acyP, Acylphosphatase, Staphylococcus aureus

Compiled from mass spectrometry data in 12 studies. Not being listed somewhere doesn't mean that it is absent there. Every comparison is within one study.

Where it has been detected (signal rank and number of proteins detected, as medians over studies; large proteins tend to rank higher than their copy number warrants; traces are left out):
  cultured cells [rank 870 of 1500 (8 studies, middle half 610 to 940)]

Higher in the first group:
  stationary phase vs exponential phase, in Staphylococcus aureus NCTC8325 cultures in Mueller-Hinton broth: 5.6× (n=4)
  crizotinib (0.5x MIC, 1 h) vs untreated, in S. aureus Newman cultured in TSB: 1.6× (n=3)
  A549 cell infection environment vs TSB medium, in ciprofloxacin-resistant Staphylococcus aureus (strain NCTC 8325 background): 2.7× (n=3)
  3.13 µM I16 vs DMSO, exponential phase, in Staphylococcus aureus NCTC 8325 cultures in exponential growth phase: 1.6× (n=3)
  3.13 µM I16 vs DMSO, stationary phase, in Staphylococcus aureus NCTC 8325 cultures in stationary growth phase: 1.5× (n=3)
  6 µM L15 (5 h) vs DMSO, in Staphylococcus aureus USA300 Lac (JE2) cells: 3.5× (n=4)
  16 h vs 3 h of growth, in cells of Staphylococcus aureus USA300 LAC grown in TSB: 2.5× (n=4)

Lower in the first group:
  growth in milk vs growth on BHI, in Staphylococcus aureus JE2 (MRSA) cultures grown on agar: 2.8× (n=5)
  growth in milk vs growth on bovine serum, in Staphylococcus aureus JE2 (MRSA) cultures grown on agar: 3.5× (n=5)